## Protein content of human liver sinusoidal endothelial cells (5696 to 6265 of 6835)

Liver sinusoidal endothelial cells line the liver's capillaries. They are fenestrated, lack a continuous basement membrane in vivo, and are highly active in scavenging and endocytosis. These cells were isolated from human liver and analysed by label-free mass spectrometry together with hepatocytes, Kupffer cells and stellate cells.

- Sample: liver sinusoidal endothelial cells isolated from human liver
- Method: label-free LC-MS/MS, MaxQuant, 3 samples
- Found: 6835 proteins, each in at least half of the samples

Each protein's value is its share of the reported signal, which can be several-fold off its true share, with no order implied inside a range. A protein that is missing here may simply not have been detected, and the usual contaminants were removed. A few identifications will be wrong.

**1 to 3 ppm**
gene,description
ACBD6,Acyl-CoA-binding domain-containing protein 6
ACTR8,Actin-related protein 8
ACYP1,Acylphosphatase-1
ADAMTS12,A disintegrin and metalloproteinase with thrombospondin motifs 12
ADAT3,Probable inactive tRNA-specific adenosine deaminase-like protein 3
ADPRH,ADP-ribosylhydrolase ARH1
AFF4,AF4/FMR2 family member 4
AGPAT2,1-acyl-sn-glycerol-3-phosphate acyltransferase beta
AHCYL2,Adenosylhomocysteinase 3
AKAP1,"A-kinase anchor protein 1, mitochondrial"
AKAP10,"A-kinase anchor protein 10, mitochondrial"
AKT3,RAC-gamma serine/threonine-protein kinase
ALKBH1,Nucleic acid dioxygenase ALKBH1
ALKBH7,"Alpha-ketoglutarate-dependent dioxygenase alkB homolog 7, mitochondrial"
AMBRA1,Activating molecule in BECN1-regulated autophagy protein 1
AMDHD2,N-acetylglucosamine-6-phosphate deacetylase
ANAPC10,Anaphase-promoting complex subunit 10
ANKRD46,Ankyrin repeat domain-containing protein 46
ANKRD52,Serine/threonine-protein phosphatase 6 regulatory ankyrin repeat subunit C
ANKS6,Ankyrin repeat and SAM domain-containing protein 6
APBB2,Amyloid beta precursor protein binding family B member 2
APOBEC3F,DNA dC->dU-editing enzyme APOBEC-3F
AR,Androgen receptor
ARB2A,Cotranscriptional regulator ARB2A
ARHGAP10,Rho GTPase-activating protein 10
ARHGAP27,Rho GTPase-activating protein 27
ARHGAP6,Rho GTPase-activating protein 6
ARHGEF5,Rho guanine nucleotide exchange factor 5
ARID4B,AT-rich interactive domain-containing protein 4B
ARIH2,E3 ubiquitin-protein ligase ARIH2
ARL5A/ARL5B,ADP-ribosylation factor-like protein 5A
ARSK,Arylsulfatase K
ASPM,Abnormal spindle-like microcephaly-associated protein
ATAD2,ATPase family AAA domain-containing protein 2
ATAD2B,ATPase family AAA domain-containing protein 2B
ATG13,Autophagy-related protein 13
ATG2A,Autophagy-related protein 2 homolog A
ATP11B,Phospholipid-transporting ATPase IF
ATP7A,Copper-transporting ATPase 1
ATP9B,Probable phospholipid-transporting ATPase IIB
AURKAIP1,Small ribosomal subunit protein mS38
AURKB,Aurora kinase B
AXL,Tyrosine-protein kinase receptor UFO
B3GALNT1,"UDP-GalNAc:beta-1,3-N-acetylgalactosaminyltransferase 1"
B4GALT4,"Beta-1,4-galactosyltransferase 4"
BAD,Bcl2-associated agonist of cell death
BBS2,BBSome complex member BBS2
BCAM,Basal cell adhesion molecule
BCL3,B-cell lymphoma 3 protein
BLOC1S4,Biogenesis of lysosome-related organelles complex 1 subunit 4
BLOC1S5,Biogenesis of lysosome-related organelles complex 1 subunit 5
BLTP3A,Bridge-like lipid transfer protein family member 3A
BMP1/TLL2,Bone morphogenetic protein 1
BMP6,Bone morphogenetic protein 6
BNIP3,BCL2/adenovirus E1B 19 kDa protein-interacting protein 3
BORCS5,BLOC-1-related complex subunit 5
BRAP,BRCA1-associated protein
BSCL2,Seipin
BTBD1,BTB/POZ domain-containing protein 1
BTBD9,BTB/POZ domain-containing protein 9
BTN3A3,Butyrophilin subfamily 3 member A3
C15orf40,UPF0235 protein C15orf40
C17orf75,Protein Njmu-R1
C19orf25,UPF0449 protein C19orf25
C1orf198,Uncharacterized protein C1orf198
CADPS2,Calcium-dependent secretion activator 2
CAP2,Adenylyl cyclase-associated protein 2
CARNMT1,Carnosine N-methyltransferase
CASP9,Caspase-9
CBX8,Chromobox protein homolog 8
CCDC186,Coiled-coil domain-containing protein 186
CCDC9B,Coiled-coil domain-containing protein 9B
CCN1,CCN family member 1
CCNA2,Cyclin-A2
CDK16,Cyclin-dependent kinase 16
CDK5RAP1,Mitochondrial tRNA methylthiotransferase CDK5RAP1
CDKN2AIPNL,CDKN2AIP N-terminal-like protein
CDKN2B,Cyclin-dependent kinase 4 inhibitor B
CENPA,Histone H3-like centromeric protein A
CENPC,Centromere protein C
CENPM,Centromere protein M
CENPV,Centromere protein V
CEP164,Centrosomal protein of 164 kDa
CEP43/TAGAP,Centrosomal protein 43
CEP76,Centrosomal protein of 76 kDa
CERCAM,Inactive glycosyltransferase 25 family member 3
CFAP410,Cilia- and flagella-associated protein 410
CHAF1B,Chromatin assembly factor 1 subunit B
CHMP1A,Charged multivesicular body protein 1a
CHST7,Carbohydrate sulfotransferase 7
CHSY1,Chondroitin sulfate synthase 1
CHUK,Inhibitor of nuclear factor kappa-B kinase subunit alpha
CLEC2B,C-type lectin domain family 2 member B
CLMP,CXADR-like membrane protein
CMIP,C-Maf-inducing protein
CNTNAP3/CNTNAP3B,Contactin-associated protein-like 3
COQ10B,"Coenzyme Q-binding protein COQ10 homolog B, mitochondrial"
COQ2,"4-hydroxybenzoate polyprenyltransferase, mitochondrial"
COQ8A,"Atypical kinase COQ8A, mitochondrial"
COX14,Cytochrome c oxidase assembly protein COX14
COX17,Cytochrome c oxidase copper chaperone
COX18,"Cytochrome c oxidase assembly protein COX18, mitochondrial"
COX19,Cytochrome c oxidase assembly protein COX19
CPNE8,Copine-8
CPQ,Carboxypeptidase Q
CPT1C,Palmitoyl thioesterase CPT1C
CRACR2B,EF-hand calcium-binding domain-containing protein 4A
CRBN,Protein cereblon
CREBBP,CREB-binding protein
CRIP1,Cysteine-rich protein 1
CRTC2,CREB-regulated transcription coactivator 2
CRYBG3,Very large A-kinase anchor protein
CSNK1G1,Casein kinase I isoform gamma-1
CTNNAL1,Alpha-catulin
CTSH,Pro-cathepsin H
CUSTOS,Protein CUSTOS
CWC25,Pre-mRNA-splicing factor CWC25 homolog
CWC27,Spliceosome-associated protein CWC27 homolog
CWF19L2,CWF19-like protein 2
CXCR4,C-X-C chemokine receptor type 4
CYB5D2,Neuferricin
CYB5R4,Cytochrome b5 reductase 4
CYFIP2,Cytoplasmic FMR1-interacting protein 2
CYP2U1,Cytochrome P450 2U1
DAXX,Death domain-associated protein 6
DCHS1,Protocadherin-16
DENND4B,DENN domain-containing protein 4B
DENND5A,DENN domain-containing protein 5A
DENND6A,Protein DENND6A
DHRS11,Dehydrogenase/reductase SDR family member 11
DHX33,ATP-dependent RNA helicase DHX33
DHX34,Probable ATP-dependent RNA helicase DHX34
DISC1,Disrupted in schizophrenia 1 protein
DMAC2L,"ATP synthase subunit s, mitochondrial"
DNAH3,Dynein axonemal heavy chain 3
DNAJA4,DnaJ homolog subfamily A member 4
DNASE1L1,Deoxyribonuclease-1-like 1
DNLZ,DNL-type zinc finger protein
DNTTIP1,Deoxynucleotidyltransferase terminal-interacting protein 1
DOCK11,Dedicator of cytokinesis protein 11
DPCD,Protein DPCD
DPH2,2-(3-amino-3-carboxypropyl)histidine synthase subunit 2
DPP8,Dipeptidyl peptidase 8
DROSHA,Ribonuclease 3
DUS1L,tRNA-dihydrouridine(16/17) synthase [NAD(P)(+)]-like
DYNC2H1,Cytoplasmic dynein 2 heavy chain 1
DYRK1A,Dual specificity tyrosine-phosphorylation-regulated kinase 1A
ELP4,Elongator complex protein 4
ELP5,Elongator complex protein 5
ENTPD1,Ectonucleoside triphosphate diphosphohydrolase 1
ERI1,3'-5' exoribonuclease 1
EXOC3L1,Exocyst complex component 3-like protein
EXTL2,Exostosin-like 2
FAAP100,Fanconi anemia core complex-associated protein 100
FAM118B,Protein FAM118B
FAM89B,Leucine repeat adapter protein 25
FARP2,"FERM, ARHGEF and pleckstrin domain-containing protein 2"
FASTKD1,"FAST kinase domain-containing protein 1, mitochondrial"
FBH1,F-box DNA helicase 1
FBLN2,Fibulin-2
FBXO38,F-box only protein 38
FBXO6,F-box only protein 6
FBXO9,F-box only protein 9
FBXW8,F-box/WD repeat-containing protein 8
FCGR2B,Low affinity immunoglobulin gamma Fc region receptor II-b
FHIP1B,FHF complex subunit HOOK-interacting protein 1B
FIBP,Acidic fibroblast growth factor intracellular-binding protein
FIG4,Polyphosphoinositide phosphatase
FRMD6,FERM domain-containing protein 6
FRY,Protein furry homolog
FTSJ1,tRNA (cytidine(32)/guanosine(34)-2'-O)-methyltransferase
FURIN,Furin
FXYD5,FXYD domain-containing ion transport regulator 5
GAB1,GRB2-associated-binding protein 1
GALNT12,Polypeptide N-acetylgalactosaminyltransferase 12
GALT,Galactose-1-phosphate uridylyltransferase
GAS6,Growth arrest-specific protein 6
GCFC2,Intron Large complex component GCFC2
GEMIN8,Gem-associated protein 8
GGA3,ADP-ribosylation factor-binding protein GGA3
GIGYF1,GRB10-interacting GYF protein 1
GINS2,DNA replication complex GINS protein PSF2
GLA,Alpha-galactosidase A
GNB2L1,
GNPTAB,N-acetylglucosamine-1-phosphotransferase subunits alpha/beta
GNPTG,N-acetylglucosamine-1-phosphotransferase subunit gamma
GPN2,GPN-loop GTPase 2
GRK5,G protein-coupled receptor kinase 5
GSTM4,Glutathione S-transferase Mu 4
GSTT1,Glutathione S-transferase theta-1
GTF2H1,General transcription factor IIH subunit 1
HAUS3,HAUS augmin-like complex subunit 3
HAUS4,HAUS augmin-like complex subunit 4
HAUS6,HAUS augmin-like complex subunit 6
HDDC3,"Guanosine-3',5'-bis(diphosphate) 3'-pyrophosphohydrolase MESH1"
HEATR4,HEAT repeat-containing protein 4
HECA,Headcase protein homolog
HEMK2,Methyltransferase HEMK2
HERPUD1,Homocysteine-responsive endoplasmic reticulum-resident ubiquitin-like domain member 1 protein
HEXIM1,Protein HEXIM1
HGFAC,Hepatocyte growth factor activator serine protease
HIF1AN,Hypoxia-inducible factor 1-alpha inhibitor
HLTF,Helicase-like transcription factor
HLX,H2.0-like homeobox protein
HMG20B,SWI/SNF-related matrix-associated actin-dependent regulator of chromatin subfamily E member 1-related
HNRNPH1,
HPDL,4-hydroxyphenylpyruvate dioxygenase-like protein
HPS3,BLOC-2 complex member HPS3
HPS5,BLOC-2 complex member HPS5
ICA1,Islet cell autoantigen 1
ICOSLG,ICOS ligand
IFIT2,Interferon-induced protein with tetratricopeptide repeats 2
IFT140,Intraflagellar transport protein 140 homolog
IGFBP4,Insulin-like growth factor-binding protein 4
IL1R1,Interleukin-1 receptor type 1
INCENP,Inner centromere protein
INO80,Chromatin-remodeling ATPase INO80
INO80C,INO80 complex subunit C
INPP1,Inositol polyphosphate 1-phosphatase
INTS15,Integrator complex subunit 15
ITGAX,Integrin alpha-X
JAK2,Tyrosine-protein kinase JAK2
JUNB,Transcription factor JunB
KALRN,Kalirin
KAT8,Histone acetyltransferase KAT8
KCT2,Keratinocyte-associated transmembrane protein 2
KHNYN,Protein KHNYN
KIAA1191,Putative monooxygenase p33MONOX
KIAA1671,Uncharacterized protein KIAA1671
KIF13A,Kinesin-like protein KIF13A
KIF15,Kinesin-like protein KIF15
KIF22,Kinesin-like protein KIF22
KIF7,Kinesin-like protein KIF7
KLF16,Krueppel-like factor 16
KLHDC3,Kelch domain-containing protein 3
KLHL11,Kelch-like protein 11
KLHL42,Kelch-like protein 42
KLHL9/KLHL13,Kelch-like protein 9
KMT2D,Histone-lysine N-methyltransferase 2D
L2HGDH,"L-2-hydroxyglutarate dehydrogenase, mitochondrial"
LAMTOR5,Ragulator complex protein LAMTOR5
LAPTM5,Lysosomal-associated transmembrane protein 5
LARP1B,La-related protein 1B
LCP2,Lymphocyte cytosolic protein 2
LENG9,Leukocyte receptor cluster member 9
LGALSL,Galectin-related protein
LHFPL6,LHFPL tetraspan subfamily member 6 protein
LHPP,Phospholysine phosphohistidine inorganic pyrophosphate phosphatase
LIN7A,Protein lin-7 homolog A
LMBRD1,Lysosomal cobalamin transport escort protein LMBD1
LMBRD2,G-protein coupled receptor-associated protein LMBRD2
LMF1,Lipase maturation factor 1
LONP2,"Lon protease homolog 2, peroxisomal"
LPIN3,Phosphatidate phosphatase LPIN3
LRRK1,Leucine-rich repeat serine/threonine-protein kinase 1
LRWD1,Leucine-rich repeat and WD repeat-containing protein 1
LYRM7,Complex III assembly factor LYRM7
LYSMD2,LysM and putative peptidoglycan-binding domain-containing protein 2
MACO1,Macoilin
MALSU1,Mitochondrial assembly of ribosomal large subunit protein 1
MAP1LC3A,Microtubule-associated protein 1 light chain 3 alpha
MAP2K4,Dual specificity mitogen-activated protein kinase kinase 4
MAP3K3,Mitogen-activated protein kinase kinase kinase 3
MAP4K2,Mitogen-activated protein kinase kinase kinase kinase 2
MAPK9/MAPK10,Mitogen-activated protein kinase 9
MAPKAP1,Target of rapamycin complex 2 subunit MAPKAP1
MAU2,MAU2 chromatid cohesion factor homolog
MAX,Protein max
MB21D2,Nucleotidyltransferase MB21D2
MBOAT2,Membrane-bound glycerophospholipid O-acyltransferase 2
MBTPS2,Membrane-bound transcription factor site-2 protease
MCEE,"Methylmalonyl-CoA epimerase, mitochondrial"
MCRS1,Microspherule protein 1
MED10,Mediator of RNA polymerase II transcription subunit 10
MED25,Mediator of RNA polymerase II transcription subunit 25
MED27,Mediator of RNA polymerase II transcription subunit 27
MED29,Mediator of RNA polymerase II transcription subunit 29
MED4,Mediator of RNA polymerase II transcription subunit 4
MED6,Mediator of RNA polymerase II transcription subunit 6
MEF2D,Myocyte-specific enhancer factor 2D
MFSD14B,Hippocampus abundant transcript-like protein 1
MGA,MAX gene-associated protein
MICAL3,[F-actin]-monooxygenase MICAL3
MIF4GD,MIF4G domain-containing protein
MMAA,"Methylmalonic aciduria type A protein, mitochondrial"
MMP15,Matrix metalloproteinase-15
MMS22L,Protein MMS22-like
MMTAG2,Multiple myeloma tumor-associated protein 2
MON1A,Vacuolar fusion protein MON1 homolog A
MORC3,MORC family CW-type zinc finger protein 3
MPHOSPH6,M-phase phosphoprotein 6
MRM3,"rRNA methyltransferase 3, mitochondrial"
MRPL57,Large ribosomal subunit protein mL63
MSRA,Mitochondrial peptide methionine sulfoxide reductase
MT-ND4L,NADH-ubiquinone oxidoreductase chain 4L
MT2A/MT1X/MT1G,Metallothionein-2
MTCL1,Microtubule cross-linking factor 1
MTFR1L,Mitochondrial fission regulator 1-like
MTO1,"5-taurinomethyluridine-[tRNA] synthase subunit MTO1, mitochondrial"
MTX3,Metaxin-3
MYO9A,Unconventional myosin-IXa
MYORG,Myogenesis-regulating glycosidase
NCALD,Neurocalcin-delta
NCAPG2,Condensin-2 complex subunit G2
NCK2,Cytoplasmic protein NCK2
NDFIP2,NEDD4 family-interacting protein 2
NDUFAF1,"Complex I intermediate-associated protein 30, mitochondrial"
NDUFAF5,"Arginine-hydroxylase NDUFAF5, mitochondrial"
NECTIN3,Nectin-3
NEK3,Serine/threonine-protein kinase Nek3
NEMP1,Nuclear envelope integral membrane protein 1
NEPRO,Nucleolus and neural progenitor protein
NFATC1,"Nuclear factor of activated T-cells, cytoplasmic 1"
NFATC2IP,NFATC2-interacting protein
NFRKB,Nuclear factor related to kappa-B-binding protein
NFYA,Nuclear transcription factor Y subunit alpha
NHSL1,NHS-like protein 1
NHSL3,NHS-like protein 3
NIPA1,Magnesium transporter NIPA1
NLRP1,"NACHT, LRR and PYD domains-containing protein 1"
NME7,Nucleoside diphosphate kinase homolog 7
NR2C1,Nuclear receptor subfamily 2 group C member 1
NR2F1,COUP transcription factor 1
NR2F6,Nuclear receptor subfamily 2 group F member 6
NR3C1,Glucocorticoid receptor
NRBF2,Nuclear receptor-binding factor 2
NSMCE1,Non-structural maintenance of chromosomes element 1 homolog
NSMCE2,E3 SUMO-protein ligase NSE2
NSMCE4A,Non-structural maintenance of chromosomes element 4 homolog A
NSRP1,Nuclear speckle splicing regulatory protein 1
NUDT14,Uridine diphosphate glucose pyrophosphatase NUDT14
NUDT15,Nucleotide triphosphate diphosphatase NUDT15
OCC1,Overexpressed in colon carcinoma 1 protein
OGFRL1,Opioid growth factor receptor-like protein 1
ORC2,Origin recognition complex subunit 2
ORMDL1,ORM1-like protein 1
OSBPL2,Oxysterol-binding protein-related protein 2
OSMR,Oncostatin-M-specific receptor subunit beta
OTUD7B,OTU domain-containing protein 7B
OXR1,Oxidation resistance protein 1
OXSM,"3-oxoacyl-[acyl-carrier-protein] synthase, mitochondrial"
PALS1,Protein PALS1
PAN2,PAN2-PAN3 deadenylation complex catalytic subunit PAN2
PANX1,Pannexin-1
PCBP4,Poly(rC)-binding protein 4
PCMTD1,Protein-L-isoaspartate O-methyltransferase domain-containing protein 1
PDCD1LG2,Programmed cell death 1 ligand 2
PDE8A,"High affinity cAMP-specific and IBMX-insensitive 3',5'-cyclic phosphodiesterase 8A"
PDK3,"[Pyruvate dehydrogenase (acetyl-transferring)] kinase isozyme 3, mitochondrial"
PDZD8,PDZ domain-containing protein 8
PEG10,Retrotransposon-derived protein PEG10
PEX12,Peroxisome assembly protein 12
PGAP6,Post-GPI attachment to proteins factor 6
PGPEP1,Pyroglutamyl-peptidase 1
PHACTR4,Phosphatase and actin regulator 4
PHC2,Polyhomeotic-like protein 2
PHETA1,Sesquipedalian-1
PHKA1,"Phosphorylase b kinase regulatory subunit alpha, skeletal muscle isoform"
PHLDA3,Pleckstrin homology-like domain family A member 3
PHRF1,PHD and RING finger domain-containing protein 1
PHYHD1,Phytanoyl-CoA dioxygenase domain-containing protein 1
PIGQ,Phosphatidylinositol N-acetylglucosaminyltransferase subunit Q
PIH1D1,PIH1 domain-containing protein 1
PIK3C2B,Phosphatidylinositol 4-phosphate 3-kinase C2 domain-containing subunit beta
PIK3CB,"Phosphatidylinositol 4,5-bisphosphate 3-kinase catalytic subunit beta isoform"
PIK3R2,Phosphatidylinositol 3-kinase regulatory subunit beta
PINX1,PIN2/TERF1-interacting telomerase inhibitor 1
PIP5K1A,Phosphatidylinositol 4-phosphate 5-kinase type-1 alpha
PKMYT1,Membrane-associated tyrosine- and threonine-specific cdc2-inhibitory kinase
PKN3,Serine/threonine-protein kinase N3
PLEKHG5,Pleckstrin homology domain-containing family G member 5
PLPP2,Phospholipid phosphatase 2
PMF1,Polyamine-modulated factor 1
PNPLA2,Patatin-like phospholipase domain-containing protein 2
POP5,Ribonuclease P/MRP protein subunit POP5
PPP1R11,E3 ubiquitin-protein ligase PPP1R11
PPP1R13B,Apoptosis-stimulating of p53 protein 1
PPP1R3D,Protein phosphatase 1 regulatory subunit 3D
PREX2,"Phosphatidylinositol 3,4,5-trisphosphate-dependent Rac exchanger 2 protein"
PRKG1,cGMP-dependent protein kinase 1
PRMT7,Protein arginine N-methyltransferase 7
PROX1,Prospero homeobox protein 1
PRR12,Proline-rich protein 12
PRRX1/PRRX2,Paired mesoderm homeobox protein 1
PTAR1,Protein prenyltransferase alpha subunit repeat-containing protein 1
PTK7,Inactive tyrosine-protein kinase 7
PTOV1,Prostate tumor-overexpressed gene 1 protein
PTPRA,Receptor-type tyrosine-protein phosphatase alpha
PTPRF,Receptor-type tyrosine-protein phosphatase F
PTPRM,Receptor-type tyrosine-protein phosphatase mu
RAB29,Ras-related protein Rab-7L1
RAD51,DNA repair protein RAD51 homolog 1
RAD54L2,Helicase ARIP4
RAI1,Retinoic acid-induced protein 1
RALGAPA1,Ral GTPase-activating protein subunit alpha-1
RALGPS2,Ras-specific guanine nucleotide-releasing factor RalGPS2
RBM33,RNA-binding protein 33
RBMX2,"RNA-binding motif protein, X-linked 2"
RBPJ,Recombining binding protein suppressor of hairless
RBSN,Rabenosyn-5
RDH10,Retinol dehydrogenase 10
RECQL5,ATP-dependent DNA helicase Q5
RFX3/RFX2,Transcription factor RFX3
RHBDD2,Rhomboid domain-containing protein 2
RIOK3,Serine/threonine-protein kinase RIO3
RMDN2,Regulator of microtubule dynamics protein 2
RNF121,E3 ubiquitin ligase RNF121
RNF169,E3 ubiquitin-protein ligase RNF169
RNF6,E3 ubiquitin-protein ligase RNF6
RNF7,RING-box protein 2
RPUSD3,Mitochondrial mRNA pseudouridine synthase RPUSD3
RSPRY1,RING finger and SPRY domain-containing protein 1
RUFY3,Protein RUFY3
RXRB,Retinoic acid receptor RXR-beta
SCAP,Sterol regulatory element-binding protein cleavage-activating protein
SDSL,Serine dehydratase-like
SEL1L3,Protein sel-1 homolog 3
SELENOI,Ethanolaminephosphotransferase 1
SEMA4C,Semaphorin-4C
SEPHS2,"Selenide, water dikinase 2"
SERPING1,Plasma protease C1 inhibitor
SESTD1,SEC14 domain and spectrin repeat-containing protein 1
SETD1A,Histone-lysine N-methyltransferase SETD1A
SGF29,SAGA-associated factor 29
SGK3,Serine/threonine-protein kinase Sgk3
SH2D4A,SH2 domain-containing protein 4A
SH3BGRL2,SH3 domain-binding glutamic acid-rich-like protein 2
SH3PXD2A,SH3 and PX domain-containing protein 2A
SIRPA/SIRPB1,Tyrosine-protein phosphatase non-receptor type substrate 1
SLC11A2,Natural resistance-associated macrophage protein 2
SLC16A13,Monocarboxylate transporter 13
SLC16A2,Monocarboxylate transporter 8
SLC19A1,Reduced folate transporter
SLC20A2,Sodium-dependent phosphate transporter 2
SLC25A19,Mitochondrial thiamine pyrophosphate carrier
SLC25A26,Mitochondrial S-adenosylmethionine carrier protein
SLC25A35,Solute carrier family 25 member 35
SLC26A11,Sodium-independent sulfate anion transporter
SLC2A8,"Solute carrier family 2, facilitated glucose transporter member 8"
SLC37A3,Sugar phosphate exchanger 3
SLC39A3,Zinc transporter ZIP3
SLC46A3,Lysosomal proton-coupled steroid conjugate and bile acid symporter SLC46A3
SLC48A1,Heme transporter HRG1
SLC4A2,Anion exchange protein 2
SLC5A6,Sodium-dependent multivitamin transporter
SLC7A8,Large neutral amino acids transporter small subunit 2
SLC9B2,Sodium/hydrogen exchanger 9B2
SLU7,Pre-mRNA-splicing factor SLU7
SMC6,Structural maintenance of chromosomes protein 6
SMCR8,Guanine nucleotide exchange protein SMCR8
SMG5,Nonsense-mediated mRNA decay factor SMG5
SMN1,Survival motor neuron protein
SMYD3,Histone-lysine N-methyltransferase SMYD3
SNAP47,Synaptosomal-associated protein 47
SNX14,Sorting nexin-14
SNX29,Sorting nexin-29
SPAG1,Sperm-associated antigen 1
SPATA31G1,Spermatogenesis-associated protein 31G1
SPG11,Spatacsin
SPTY2D1,Protein SPT2 homolog
SREBF1,Sterol regulatory element-binding protein 1
STEEP1,STING ER exit protein
STK16,Serine/threonine-protein kinase 16
STK38L,Serine/threonine-protein kinase 38-like
STON1,Stonin-1
STRADA,STE20-related kinase adapter protein alpha
STRIP2,Striatin-interacting protein 2
STX10,Syntaxin-10
STX17,Syntaxin-17
STYX,Serine/threonine/tyrosine-interacting protein
SUPT7L,STAGA complex 65 subunit gamma
SURF1,Surfeit locus protein 1
TACC3,Transforming acidic coiled-coil-containing protein 3
TAF4,Transcription initiation factor TFIID subunit 4
TAF8,Transcription initiation factor TFIID subunit 8
TARBP2,RISC-loading complex subunit TARBP2
TBC1D20,TBC1 domain family member 20
TBCK,TBC domain-containing protein kinase-like protein
TBP/TBPL2,TATA-box-binding protein
TCF20,Transcription factor 20
TEAD1,Transcriptional enhancer factor TEF-1
TEAD4,Transcriptional enhancer factor TEF-3
TEX30,Testis-expressed protein 30
TFE3,Transcription factor E3
TFPT,TCF3 fusion partner
THTPA,Thiamine-triphosphatase
TIMM8A,Mitochondrial import inner membrane translocase subunit Tim8 A
TIMP3,Metalloproteinase inhibitor 3
TLCD1,TLC domain-containing protein 1
TLR3,Toll-like receptor 3
TM7SF2,Delta(14)-sterol reductase TM7SF2
TM7SF3,Transmembrane 7 superfamily member 3
TMCO3,Transmembrane and coiled-coil domain-containing protein 3
TMEM135,Transmembrane protein 135
TMEM160,Transmembrane protein 160
TMEM161B,Transmembrane protein 161B
TMEM164,Transmembrane protein 164
TMEM184C,Transmembrane protein 184C
TMEM209,Transmembrane protein 209
TMEM219,Insulin-like growth factor-binding protein 3 receptor
TMEM256,Transmembrane protein 256
TMEM39B,Transmembrane protein 39B
TMEM68,DGAT1/2-independent enzyme synthesizing storage lipids
TNFRSF10C,Tumor necrosis factor receptor superfamily member 10C
TNFRSF10D,Tumor necrosis factor receptor superfamily member 10D
TNIP2,TNFAIP3-interacting protein 2
TOPORS,E3 ubiquitin-protein ligase Topors
TOR2A,Torsin-2A
TP53RK,EKC/KEOPS complex subunit TP53RK
TPD52,Tumor protein D52
TPMT,Thiopurine S-methyltransferase
TRAF2,TNF receptor-associated factor 2
TREX1,Three-prime repair exonuclease 1
TRIM14,Tripartite motif-containing protein 14
TRIM24,Transcription intermediary factor 1-alpha
TRIM27,Zinc finger protein RFP
TRIM34,E3 ubiquitin-protein ligase TRIM34
TRIM5,Tripartite motif-containing protein 5
TSC1,Hamartin
TSEN54,tRNA-splicing endonuclease subunit Sen54
TSKU,Tsukushi
TTF2,Transcription termination factor 2
TTPAL,Alpha-tocopherol transfer protein-like
TUSC1,Tumor suppressor candidate gene 1 protein
TUT1,Speckle targeted PIP5K1A-regulated poly(A) polymerase
TXNDC11,Thioredoxin domain-containing protein 11
UBE2J2,Ubiquitin-conjugating enzyme E2 J2
ULK3,Serine/threonine-protein kinase ULK3
UNC119,Protein unc-119 homolog A
USE1,Vesicle transport protein USE1
USF2,Upstream stimulatory factor 2
USHBP1,Harmonin-binding protein USHBP1
USP13,Ubiquitin carboxyl-terminal hydrolase 13
USP33,Ubiquitin carboxyl-terminal hydrolase 33
USP46,Ubiquitin carboxyl-terminal hydrolase 46
VAMP2,Vesicle-associated membrane protein 2
VMA22,Vacuolar ATPase assembly protein VMA22
VSIR,V-type immunoglobulin domain-containing suppressor of T-cell activation
WASHC2C,WASH complex subunit 2C
WDR24,GATOR2 complex protein WDR24
WDR54,WD repeat-containing protein 54
WDTC1,WD and tetratricopeptide repeats protein 1
WIPI1,WD repeat domain phosphoinositide-interacting protein 1
WWP2,NEDD4-like E3 ubiquitin-protein ligase WWP2
XIAP,E3 ubiquitin-protein ligase XIAP
XPR1,Solute carrier family 53 member 1
XYLB,Xylulose kinase
XYLT2,Xylosyltransferase 2
YTHDF1,YTH domain-containing family protein 1
ZBTB45,Zinc finger and BTB domain-containing protein 45
ZBTB9,Zinc finger and BTB domain-containing protein 9
ZCRB1,Zinc finger CCHC-type and RNA-binding motif-containing protein 1
ZDHHC14,Palmitoyltransferase ZDHHC14
ZDHHC21,Palmitoyltransferase ZDHHC21
ZDHHC24,Probable palmitoyltransferase ZDHHC24
ZFC3H1,Zinc finger C3H1 domain-containing protein
ZFP36L2,mRNA decay activator protein ZFP36L2
ZFYVE19,Abscission/NoCut checkpoint regulator
ZHX1,Zinc fingers and homeoboxes protein 1
ZMYM3,Zinc finger MYM-type protein 3
ZNF526,Zinc finger protein 526
ZNF574,
ZNF592,Zinc finger protein 592
ZNF618,Zinc finger protein 618
ZNF629,Zinc finger protein 629
ZNF668,Zinc finger protein 668
ZNF687,Zinc finger protein 687
ZNF787,Zinc finger protein 787
ZNF800,Zinc finger protein 800
ZYG11B,Protein zyg-11 homolog B